**RAN GTP-binding nuclear protein Ran, Canis lupus**

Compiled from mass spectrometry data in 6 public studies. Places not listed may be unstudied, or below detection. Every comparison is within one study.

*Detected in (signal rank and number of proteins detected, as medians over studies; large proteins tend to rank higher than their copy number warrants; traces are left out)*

- endothelial colony-forming cells — no. 180 of 7200 (1 study)
- MDCK cells — no. 110 of 740 (1 study)
- SI-6 cells (Canis lupus familiaris with Influenza A virus) — no. 240 of 1300 (1 study)
- MDCK cells (Canis lupus familiaris with Influenza A virus) — no. 240 of 1300 (1 study)

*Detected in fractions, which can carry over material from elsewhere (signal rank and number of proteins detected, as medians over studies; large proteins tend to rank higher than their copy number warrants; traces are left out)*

- dog uterine stromal cells, extracellular vesicles — no. 41 of 2200 (1 study)
- distal colon, mucus — no. 360 of 3600 (1 study)
- ileum, mucus — no. 340 of 3100 (1 study)
- duodenum, mucus — no. 370 of 3300 (1 study)
- proximal colon, mucus — no. 390 of 3200 (1 study)
- jejunum, mucus — no. 420 of 3500 (1 study)
- cecum, mucus — no. 520 of 2700 (1 study)

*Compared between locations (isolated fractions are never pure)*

- SEC fraction 3 vs SEC fraction 5 — pooled cerebrospinal fluid from dogs — 32× higher (n=3)